Title: glucA – Beta-1,3-glucanase in Zea mays [E1AFV5]

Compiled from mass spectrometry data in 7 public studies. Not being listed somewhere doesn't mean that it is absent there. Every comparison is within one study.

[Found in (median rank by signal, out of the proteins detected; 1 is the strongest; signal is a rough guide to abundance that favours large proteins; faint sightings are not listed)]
leaf; rank 500 of 1500 (2 studies, 170 to 830)
leaf (Zea mays with Bipolaris maydis); rank 410 of 680 (1 study)
root; rank 1000 of 3700 (2 studies, 940 to 1200)
callus; rank 610 of 1100 (1 study)

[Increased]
callus induced in culture from mature zygotic embryos of maize Tuxpeño VS-535 vs mature zygotic embryos of maize Tuxpeño VS-535; callus induced from mature embryo (one month) vs mature embryo: quantified only in Callus from mature (n=3)
roots of popcorn maize seedlings of the osmotic-sensitive inbred line 1877-3; PEG osmotic stress vs control in sensitive line: 6.9× (n=3)